**Ubiquitin carboxyl-terminal hydrolase 19 (USP19), Bos taurus**

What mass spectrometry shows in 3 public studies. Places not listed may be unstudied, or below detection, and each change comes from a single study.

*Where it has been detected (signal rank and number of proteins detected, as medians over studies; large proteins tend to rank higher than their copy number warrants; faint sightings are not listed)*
- granulosa cells	no. 2700 of 4100 (1 study)
- arcuate nucleus	no. 2800 of 4300 (1 study)
- myoblasts	no. 3100 of 4800 (1 study)